**Sus scrofa VPS26A (VPS26, retromer complex component A)**

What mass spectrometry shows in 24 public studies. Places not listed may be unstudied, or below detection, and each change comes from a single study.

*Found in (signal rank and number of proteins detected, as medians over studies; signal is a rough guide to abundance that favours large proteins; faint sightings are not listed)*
* liver; no. 720 of 5600 (1 study)
* kidney; no. 570 of 3300 (1 study)
* pituitary gland; no. 870 of 6400 (1 study)
* stomach fundus; no. 550 of 2400 (1 study)
* lung; no. 820 of 4600 (1 study)
* longissimus dorsi muscle; no. 960 of 5100 (1 study)
* jejunum; no. 790 of 3500 (1 study)
* lung; no. 880 of 4200 (2 studies, 560 to 1200)
* oocytes; no. 590 of 1700 (1 study)
* pancreas; no. 1200 of 6500 (2 studies, 1100 to 1300)
* stomach pylorus; no. 820 of 3000 (1 study)
* pancreatic ductal organoids; no. 1400 of 8300 (1 study)
* skeletal muscle; no. 860 of 3000 (1 study)
* proximal colon; no. 980 of 3500 (1 study)
* distal colon; no. 950 of 3200 (1 study)
* artery; no. 770 of 2100 (1 study)
* IPEC-J2 cells; no. 770 of 2000 (1 study)
* ileum; no. 990 of 3300 (1 study)
* left atrium; no. 1400 of 5200 (1 study)
* lung lower lobe; no. 1100 of 3200 (1 study)
* lung upper lobe; no. 1100 of 2900 (1 study)
* anterior pituitary cells; no. 1600 of 6400 (1 study)
* cerebral cortex; no. 1400 of 4600 (1 study)
* endometrium; no. 1500 of 5100 (1 study)
* right atrium; no. 1500 of 5200 (1 study)
* caudate nucleus; no. 1500 of 5100 (1 study)
* cecum; no. 1300 of 3500 (1 study)
* IPEC-J2 cells (Sus scrofa with Salmonella enterica); no. 970 of 2100 (1 study)
* right ventricle; no. 1600 of 5000 (1 study)
* left ventricle; no. 1600 of 5000 (1 study)
* peripheral blood mononuclear cells; no. 1500 of 2800 (1 study)
* breast; no. 1300 of 2200 (1 study)
* heart; no. 1400 of 2400 (1 study)
* airway leukocytes; no. 1500 of 2400 (1 study)
* duodenum; no. 1900 of 3500 (1 study)
* heart left ventricle; no. 2100 of 3500 (1 study)

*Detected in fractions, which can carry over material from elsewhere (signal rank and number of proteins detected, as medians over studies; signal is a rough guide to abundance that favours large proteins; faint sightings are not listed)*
* kidney, cytosol; no. 220 of 1600 (1 study)
* liver, microsomes; no. 500 of 1800 (1 study)